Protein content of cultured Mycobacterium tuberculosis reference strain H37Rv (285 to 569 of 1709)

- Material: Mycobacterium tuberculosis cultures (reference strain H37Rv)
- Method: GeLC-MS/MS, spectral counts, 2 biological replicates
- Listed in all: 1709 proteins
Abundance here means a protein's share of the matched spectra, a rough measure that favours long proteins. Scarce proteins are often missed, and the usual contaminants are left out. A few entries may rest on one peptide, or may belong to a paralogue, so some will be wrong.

Phosphatidylglycerol--prolipoprotein diacylglyceryl transferase (lgt) [P9WK93]: 630 ppm; Tryptophan synthase alpha chain (trpA) [P9WFY1]: 630 ppm; Uncharacterized protein Rv1324 (Rv1324) [P9WG61]: 630 ppm; Rv0251c: 630 ppm; Rv0147: 630 ppm; Cytochrome bc1 complex cytochrome b subunit (qcrB) [P9WP37]: 620 ppm; FHA domain-containing protein FhaA (fhaA) [P71590]: 620 ppm; Adenylate kinase (adk) [P9WKF5]: 620 ppm.
Rv2535c: 610 ppm; Polyphosphate kinase (ppk) [P9WHV9]: 610 ppm; Isocitrate lyase (icl) [P9WKK7]: 610 ppm; ESX-3 secretion system protein EccD3 (eccD3) [P9WNQ3]: 610 ppm; Trehalose synthase/amylase TreS (treS) [P9WQ19]: 610 ppm; Nicotinate-nucleotide pyrophosphorylase [carboxylating] (nadC) [P9WJJ7]: 610 ppm; Rv0636: 600 ppm; Universal stress protein Rv2005c (Rv2005c) [P9WLN1]: 600 ppm.
Cyclopropane mycolic acid synthase MmaA2 (mmaA2) [Q79FX6]: 600 ppm; Uncharacterized protein Rv0036c (Rv0036c) [P9WM91]: 600 ppm; Large ribosomal subunit protein bL17 (rplQ) [P9WHD3]: 600 ppm; 3-hydroxybutyryl-CoA dehydrogenase (fadB2) [P9WNP7]: 600 ppm; 3-isopropylmalate dehydratase small subunit (leuD) [P9WK95]: 600 ppm; Probable aldehyde dehydrogenase (Rv0458) [P9WNY1]: 590 ppm; Tryptophan synthase beta chain (trpB) [P9WFX9]: 590 ppm; Integration host factor (mihF) [P71658]: 590 ppm.
Glutamate-1-semialdehyde 2,1-aminomutase (hemL) [P9WMN9]: 590 ppm; DNA polymerase III subunit gamma/tau (dnaX) [P9WNT9]: 580 ppm; Universal stress protein Rv2624c (Rv2624c) [P9WFD5]: 580 ppm; S-adenosylmethionine-dependent methyltransferase UmaA (umaA) [Q6MX39]: 580 ppm; Large ribosomal subunit protein uL2 (rplB) [P9WHA5]: 580 ppm; Carboxylic ester hydrolase LipN (lipN) [P95125]: 580 ppm; Rv2379c: 580 ppm; Uncharacterized membrane protein Rv3479 (Rv3479) [O06342]: 580 ppm.
Methoxy mycolic acid synthase MmaA3 (mmaA3) [P0CH91]: 570 ppm; Probable arabinosyltransferase B (embB) [P9WNL7]: 570 ppm; Nucleoside diphosphate kinase (ndkA) [P9WJH7]: 570 ppm; Transcription termination/antitermination protein NusG (nusG) [P9WIU9]: 570 ppm; ATP-dependent zinc metalloprotease FtsH (ftsH) [P9WQN3]: 560 ppm; Probable cystathionine beta-synthase Rv1077 (cbs) [P9WP51]: 560 ppm; Ribonuclease PH (rph) [P9WGZ7]: 560 ppm; Transcription-repair-coupling factor (mfd) [P9WMQ5]: 560 ppm.
Inositol-3-phosphate synthase (ino1) [P9WKI1]: 560 ppm; Probable conserved ATP-binding protein ABC transporter (Rv1687c): 550 ppm; Thiol peroxidase (tpx) [P9WG35]: 550 ppm; Type 1 encapsulin shell protein (enc) [I6WZG6]: 550 ppm; Small ribosomal subunit protein uS13 (rpsM) [P9WH61]: 550 ppm; Phospho-2-dehydro-3-deoxyheptonate aldolase AroG (aroG) [O53512]: 550 ppm; Large ribosomal subunit protein uL11 (rplK) [P9WHE5]: 540 ppm; Rv2101: 540 ppm.
Peptide chain release factor 2 (prfB) [P9WHG1]: 540 ppm; Putative lipoprotein LpqE (lpqE) [P9WK63]: 530 ppm; Pup deamidase/depupylase (dop) [P9WNU9]: 530 ppm; Rv0332: 530 ppm; Methionine--tRNA ligase (metG) [P9WFU5]: 530 ppm; Rv0315: 530 ppm; Uncharacterized protein Rv1265 (Rv1265) [P9WM49]: 530 ppm; Immunogenic protein MPT64 (mpt64) [P9WIN9]: 530 ppm.
ESX-5 secretion-associated protein EspG5 (espG5) [O53943]: 530 ppm; p-hydroxybenzoic acid--AMP ligase FadD22 (fadD22) [P9WQ61]: 520 ppm; Quinolinate synthase (nadA) [P9WJK1]: 520 ppm; Gamma-glutamyl phosphate reductase (proA) [P9WHV1]: 520 ppm; Serine/threonine-protein kinase PknG (pknG) [P9WI73]: 520 ppm; Probable O-methyltransferase Rv1703c (Rv1703c) [L0TAD5]: 520 ppm; UPF0603 protein Rv2345 (Rv2345) [P9WFJ5]: 520 ppm; Glycerol-3-phosphate acyltransferase (plsB) [P9WI61]: 510 ppm.
RNA polymerase sigma factor SigA (sigA) [P9WGI1]: 510 ppm; Rv0155: 510 ppm; Long-chain-fatty-acid--AMP ligase FadD26 (fadD26) [P9WQ43]: 510 ppm; Cyclopropane mycolic acid synthase 3 (pcaA) [P9WPB3]: 510 ppm; Glutamyl-tRNA(Gln) amidotransferase subunit A (gatA) [P9WQA1]: 510 ppm; Helicase ATP-binding domain-containing protein (Rv1179c): 500 ppm; Lipoprotein LpqH (lpqH) [P9WK61]: 500 ppm; Small ribosomal subunit protein uS2 (rpsB) [P9WH39]: 500 ppm.
4-hydroxyphenylalkanoate adenylyltransferase (fadD29) [P95141]: 500 ppm; Uncharacterized protein Rv2411c (Rv2411c) [P9WLA9]: 500 ppm; Conserved ATPase (Rv0435c): 500 ppm; Rv3296: 500 ppm; Uncharacterized oxidoreductase Rv1543 (Rv1543) [P9WGS1]: 500 ppm; Rv0730: 500 ppm; Maltokinase (mak) [O07177]: 500 ppm; Galactofuranosyltransferase GlfT2 (glfT2) [O53585]: 500 ppm.
Probable reductase (Rv1869c): 490 ppm; Chaperone protein DnaJ 1 (dnaJ1) [P9WNV9]: 490 ppm; RecBCD enzyme subunit RecC (recC) [P9WIQ5]: 490 ppm; Calcium dodecin (secE2) [Q6MX43]: 490 ppm; Rv0266c: 490 ppm; Uncharacterized protein Rv2716 (Rv2716) [P9WL43]: 480 ppm; Probable fatty acid methyltransferase Rv3720 (Rv3720) [O69687]: 480 ppm; Large ribosomal subunit protein bL12 (rplL) [P9WHE3]: 480 ppm.
Probable cell division protein WhiA (whiA) [P9WF45]: 480 ppm; Glutamine-dependent NAD(+) synthetase (nadE) [P9WJJ3]: 480 ppm; Conserved protein (Rv3075c): 480 ppm; Rv1454c: 480 ppm; Iron-dependent repressor IdeR (ideR) [P9WMH1]: 470 ppm; Indole-3-glycerol phosphate synthase (trpC) [P9WFX7]: 470 ppm; Trans-acting enoyl reductase (Rv2953) [P9WGV5]: 470 ppm; Rv2185c: 470 ppm.
Beta-phosphoglucomutase (Rv3400) [P9WKZ7]: 470 ppm; Glucose-6-phosphate isomerase (pgi) [P9WN69]: 470 ppm; Putative glyoxylase CFP32 (cfp32) [P9WIR3]: 470 ppm; Rv0405: 470 ppm; Rv2054: 470 ppm; Large ribosomal subunit protein uL23 (rplW) [P9WHB9]: 470 ppm; Probable peptidoglycan biosynthesis protein MviN (mviN) [P9WJK3]: 470 ppm; Neutral ceramidase (Rv0669c) [O06769]: 470 ppm.
Uncharacterized protein Rv2004c (Rv2004c) [P9WLN3]: 470 ppm; Rv3692: 460 ppm; Probable peptidase (Rv0457c): 460 ppm; Hypoxic response protein 1 (hrp1) [P9WJA3]: 460 ppm; Ribose-5-phosphate isomerase B (rpiB) [P9WKD7]: 460 ppm; Rv0724: 460 ppm; Phosphoglycerate kinase (pgk) [P9WID1]: 460 ppm; Lipoarabinomannan carrier protein LprG (lprG) [P9WK45]: 460 ppm.
Rv0425c: 460 ppm; RecBCD enzyme subunit RecB (recB) [P9WMQ3]: 460 ppm; Large ribosomal subunit protein bL19 (rplS) [P9WHC9]: 460 ppm; Serine/threonine-protein kinase PknK (pknK) [P9WI65]: 460 ppm; Putative asparagine synthetase [glutamine-hydrolyzing] (asnB) [P9WN33]: 460 ppm; Aminomethyltransferase (gcvT) [P9WN51]: 460 ppm; Uridylate kinase (pyrH) [P9WHK5]: 450 ppm; Haloalkane dehalogenase 3 (dhaA) [P9WMR9]: 450 ppm.
Threonine synthase (thrC) [P9WG59]: 450 ppm; Phosphomethylpyrimidine synthase (thiC) [P9WG79]: 450 ppm; Adenylosuccinate synthetase (purA) [P9WHN3]: 450 ppm; 6,7-dimethyl-8-ribityllumazine synthase (ribH) [P9WHE9]: 450 ppm; Conserved protein (Rv1593c): 450 ppm; Lysylphosphatidylglycerol biosynthesis bifunctional protein LysX (lysX) [P9WFU7]: 440 ppm; Sulfatase (Rv0296c): 440 ppm; Rv0157: 440 ppm.
Translation initiation factor IF-3 (infC) [P9WKJ9]: 440 ppm; Rv1489: 440 ppm; Arginine--tRNA ligase (argS) [P9WFW5]: 440 ppm; Proteasome subunit alpha (prcA) [P9WHU1]: 440 ppm; Conserved protein (Rv1919c): 430 ppm; Large ribosomal subunit protein bL25 (rplY) [P9WHB5]: 430 ppm; Rv0984: 430 ppm; Conserved protein (Rv3099c): 430 ppm.
Conserved protein (Rv2161c): 430 ppm; Putative S-adenosyl-L-methionine-dependent methyltransferase Rv0731c (Rv0731c) [P9WFI5]: 430 ppm; UPF0336 protein Rv0637 (Rv0637) [P9WFJ9]: 430 ppm; Rv3255c: 430 ppm; F420-dependent glucose-6-phosphate dehydrogenase (fgd1) [P9WNE1]: 430 ppm; Uncharacterized oxidoreductase Rv2298 (Rv2298) [P9WQA7]: 430 ppm; Alpha-(1->3)-arabinofuranosyltransferase (aftC) [P9WMZ7]: 420 ppm; Putative ligase Rv1013 (pks16) [O05598]: 420 ppm.
L-threonine dehydratase biosynthetic IlvA (ilvA) [P9WG95]: 420 ppm; PspA protein (pspA) [P9WHP5]: 420 ppm; Rv2062c: 420 ppm; dTDP-4-dehydrorhamnose 3,5-epimerase (rmlC) [P9WH11]: 420 ppm; Uncharacterized protein Rv1836c (Rv1836c) [P9WLQ9]: 410 ppm; Nucleoid-associated protein Rv3716c (Rv3716c) [P9WNR9]: 410 ppm; Argininosuccinate synthase (argG) [P9WPW7]: 410 ppm; Rv2860c: 410 ppm.
Small ribosomal subunit protein uS19 (rpsS) [P9WH45]: 410 ppm; Decaprenylphosphoryl-2-keto-beta-D-erythro-pentose reductase (dprE2) [P9WGS9]: 410 ppm; Tryptophan--tRNA ligase (trpS) [P9WFT3]: 410 ppm; Coproheme decarboxylase (chdC) [P9WL45]: 410 ppm; Large ribosomal subunit protein uL14 (rplN) [P9WHD9]: 410 ppm; Uncharacterized oxidoreductase Rv3410c (guaB3) [P9WKI5]: 410 ppm; Carbonic anhydrase 2 (mtcA2) [P9WPJ9]: 400 ppm; Uncharacterized oxidoreductase Rv0484c (Rv0484c) [P9WGR5]: 400 ppm.
Phosphate-specific transport system accessory protein PhoU homolog 2 (phoU2) [P9WI95]: 400 ppm; Large ribosomal subunit protein uL22 (rplV) [P9WHC1]: 400 ppm; Fructose-1,6-bisphosphatase class 2 (glpX) [P9WN21]: 400 ppm; Protein Rv2993c (Rv2993c) [I6Y276]: 400 ppm; Uncharacterized protein Rv0569 (Rv0569) [P9WM83]: 390 ppm; Probable helicase HelY (helY) [P9WMR1]: 390 ppm; Thioredoxin reductase (trxB) [P9WHH1]: 390 ppm; 1,4-dihydroxy-2-naphthoyl-CoA synthase (menB) [P9WNP5]: 390 ppm.
Possible transmembrane protein (Rv0426c): 390 ppm; Uncharacterized protein Rv2468c (Rv2468c) [P9WLA7]: 390 ppm; Conserved protein (Rv0464c): 390 ppm; Pyridoxal 5'-phosphate synthase subunit PdxS (pdxS) [P9WII9]: 380 ppm; Arginine deiminase (arcA) [P9WQ05]: 380 ppm; Diacylglycerol acyltransferase/mycolyltransferase Ag85A (fbpA) [P9WQP3]: 380 ppm; Anthranilate synthase component 2 (trpG) [P9WN35]: 380 ppm; Conserved protein (Rv1637c): 380 ppm.
Possible oxidoreductase (Rv0044c): 380 ppm; Phosphoribosyl isomerase A (priA) [P9WMM5]: 380 ppm; Conserved protein (Rv2475c): 370 ppm; Rv2691: 370 ppm; Cytochrome bc1 complex Rieske iron-sulfur subunit (qcrA) [P9WH23]: 370 ppm; Rv0576: 370 ppm; Rv3299c: 370 ppm; Glycine--tRNA ligase (glyQS) [P9WFV7]: 370 ppm.
Nucleoid-associated protein Lsr2 (lsr2) [P9WIP7]: 370 ppm; Bacterioferritin BfrA (bfr) [P9WPQ9]: 370 ppm; Probable O-methyltransferase Rv1220c (Rv1220c) [P9WJZ7]: 370 ppm; Rv2766c: 360 ppm; ESX-1 secretion-associated protein EspE (espE) [P9WJD3]: 360 ppm; Putative succinate-semialdehyde dehydrogenase [NADP(+)] 2 (gabD2) [P9WNX7]: 360 ppm; 3-isopropylmalate dehydrogenase (leuB) [P9WKK9]: 360 ppm; Protein GrpE (grpE) [P9WMT5]: 360 ppm.
Probable diacyglycerol O-acyltransferase tgs2 (tgs2) [P9WKC7]: 360 ppm; Ribosome-recycling factor (frr) [P9WGY1]: 360 ppm; Conserved protein (Rv2955c): 360 ppm; Inorganic pyrophosphatase (ppa) [P9WI55]: 360 ppm; UPF0336 protein Rv0504c (Rv0504c) [P9WFK3]: 360 ppm; Large ribosomal subunit protein bL21 (rplU) [P9WHC3]: 360 ppm; Bifunctional protein GlmU (glmU) [P9WMN3]: 360 ppm; Elongation factor P (efp) [P9WNM3]: 360 ppm.
Transcriptional regulatory protein PdtaR (pdtaR) [P9WGM3]: 350 ppm; Uncharacterized protein Rv3778c (Rv3778c) [P9WQ67]: 350 ppm; UDP-N-acetylmuramoyl-tripeptide--D-alanyl-D-alanine ligase (murF) [P9WJL1]: 350 ppm; Alanine dehydrogenase (ald) [P9WQB1]: 350 ppm; ESX-1 secretion-associated protein EspA (espA) [P9WJE1]: 350 ppm; Beta sliding clamp (dnaN) [P9WNU1]: 350 ppm; Prephenate dehydratase (pheA) [P9WIC3]: 350 ppm; Rv0753c: 350 ppm.
Haloalkane dehalogenase 1 (dhmA1) [P9WMS3]: 350 ppm; Conserved protein (Rv3718c): 350 ppm; Large ribosomal subunit protein uL15 (rplO) [P9WHD7]: 350 ppm; DNA ligase A (ligA) [P9WNV1]: 350 ppm; Rv0711: 350 ppm; Rv0688: 350 ppm; Rv1193: 340 ppm; Rv1071c: 340 ppm.
Rv3068c: 340 ppm; Putative S-adenosyl-L-methionine-dependent methyltransferase Rv0146 (Rv0146) [P9WFJ3]: 340 ppm; Corrinoid adenosyltransferase (Rv1314c) [P9WP99]: 330 ppm; Rv0347: 330 ppm; Mannose-1-phosphate guanylyltransferase (manB) [L7N6A5]: 330 ppm; Cell wall synthesis protein Wag31 (wag31) [P9WMU1]: 330 ppm; Uncharacterized protein Rv0525 (Rv0525) [O06391]: 330 ppm; Rv0686: 330 ppm.
Putative cytochrome P450 140 (cyp140) [P9WPL9]: 330 ppm; Probable cation-transporting ATPase I (ctpI) [P9WPS5]: 330 ppm; Putative amidase AmiC (amiC) [P9WQ95]: 330 ppm; Rv0443: 320 ppm; Phthiodiolone/phenolphthiodiolone dimycocerosates ketoreductase (Rv2951c) [P9WIB7]: 320 ppm; Aspartokinase (ask) [P9WPX3]: 320 ppm; Universal stress protein Rv3134c (Rv3134c) [P9WFD3]: 320 ppm; Cysteine--tRNA ligase (cysS) [P9WFW1]: 320 ppm.
Rv0119: 320 ppm; FO synthase (fbiC) [P9WP77]: 320 ppm; Lipid uptake coordinator A (lucA) [O69690]: 320 ppm; Uncharacterized protein Rv2895c (Rv2895c) [P9WL31]: 320 ppm; Branched-chain-amino-acid aminotransferase (ilvE) [P9WQ75]: 320 ppm; ATP phosphoribosyltransferase (hisG) [P9WMN1]: 320 ppm; Trehalose-6-phosphate synthase (otsA) [P9WN11]: 320 ppm; Adenine phosphoribosyltransferase (apt) [P9WQ07]: 320 ppm.
2-C-methyl-D-erythritol 2,4-cyclodiphosphate synthase (ispF) [P9WKG5]: 320 ppm; Rv1056: 320 ppm; Coenzyme A biosynthesis bifunctional protein CoaBC (coaBC) [P9WNZ1]: 320 ppm; Large ribosomal subunit protein uL10 (rplJ) [P9WHE7]: 320 ppm; Probable methylmalonyl-CoA mutase small subunit (mutA) [P9WJK7]: 310 ppm; ESX-3 secretion system ATPase EccB3 (eccB3) [P9WNR3]: 310 ppm; Uncharacterized protein Rv1829 (Rv1829) [P9WLR5]: 310 ppm; Rv2679: 310 ppm.
Rv3907c: 310 ppm; 3-hydroxyacyl-thioester dehydratase X (htdX) [O53664]: 310 ppm; Lipoprotein LprA (lprA) [P9WK55]: 310 ppm; Conserved protein (Rv0925c): 310 ppm; 3'-phosphoadenosine 5'-phosphate phosphatase (cysQ) [P9WKJ1]: 310 ppm; Putative S-adenosyl-L-methionine-dependent methyltransferase Rv1896c (Rv1896c) [P9WFH7]: 310 ppm; Uncharacterized protein Rv1507c (Rv1507c) [P9WLW5]: 310 ppm; F420H(2)-dependent quinone reductase Rv1558 (Rv1558) [P9WP11]: 310 ppm.
Rv3208A: 310 ppm; Rv1875: 310 ppm; Cell wall synthesis protein CwsA (cwsA) [P9WJF3]: 310 ppm; Putative peroxiredoxin Rv1608c (bcpB) [P9WID9]: 310 ppm; Mycobactin import ATP-binding/permease protein IrtA (irtA) [P9WQJ9]: 310 ppm; Rv3311: 300 ppm; Rv3894c: 300 ppm; Conserved protein (Rv2410c): 300 ppm.
Lysine--tRNA ligase 1 (lysS1) [P9WFU9]: 300 ppm; ATP synthase subunit a (atpB) [P9WPV7]: 300 ppm; Triosephosphate isomerase (tpiA) [P9WG43]: 300 ppm; Small ribosomal subunit protein bS6 (rpsF) [P9WH31]: 300 ppm; Probable copper-exporting P-type ATPase V (ctpV) [P9WPS3]: 300 ppm; Isoniazid-induced protein IniA (iniA) [P9WJ99]: 300 ppm; Rv1177: 300 ppm; Phosphoserine phosphatase SerB2 (serB2) [O53289]: 300 ppm.
Phosphate-specific transport system accessory protein PhoU homolog 1 (phoU1) [P9WI97]: 300 ppm; Putative citrate synthase 2 (citA) [P9WPD3]: 300 ppm; Rv0675: 300 ppm; Large ribosomal subunit protein bL20 (rplT) [P9WHC5]: 300 ppm; Rv0144: 290 ppm; Putative cystathionine beta-lyase (Rv2294) [P9WQ83]: 290 ppm; Cell division ATP-binding protein FtsE (ftsE) [O05779]: 290 ppm; ESX-5 secretion system protein EccD5 (eccD5) [P9WNP9]: 290 ppm.
Probable adenylyltransferase/sulfurtransferase MoeZ (moeZ) [P9WMN7]: 290 ppm; Signal recognition particle protein (ffh) [P9WGD7]: 290 ppm; Glycerol-3-phosphate dehydrogenase 2 (glpD2) [P9WN79]: 290 ppm; Small ribosomal subunit protein uS15 (rpsO) [P9WH55]: 290 ppm; Probable ribonucleotide transport ATP-binding protein mkl (mkl) [P9WQL5]: 290 ppm.